Title: PON2 (Paraoxonase) in Macaca mulatta

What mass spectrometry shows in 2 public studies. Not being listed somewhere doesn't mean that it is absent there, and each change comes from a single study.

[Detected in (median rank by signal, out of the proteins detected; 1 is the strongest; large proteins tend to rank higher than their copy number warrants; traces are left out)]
• liver  rank 910 of 4900 (1 study)
• seminal plasma  rank 600 of 1600 (1 study)
• adrenal gland  rank 1800 of 7100 (1 study)
• pituitary gland  rank 2200 of 7200 (1 study)
• duodenum  rank 2000 of 5900 (1 study)
• lung  rank 2100 of 6200 (1 study)
• cecum  rank 2300 of 6500 (1 study)
• pancreas  rank 2400 of 5300 (1 study)
• stomach  rank 2900 of 6600 (1 study)
• thyroid gland  rank 2600 of 5000 (1 study)
• ovary  rank 2800 of 4400 (1 study)
• frontal pole  rank 3700 of 6000 (1 study)
• spleen  rank 4000 of 6400 (1 study)
• ileocecum  rank 3600 of 5300 (1 study)
• supramarginal gyrus  rank 4000 of 6200 (1 study)
• hippocampus  rank 3900 of 5800 (1 study)
• kidney  rank 4000 of 5900 (1 study)
• hypothalamus  rank 4200 of 6100 (1 study)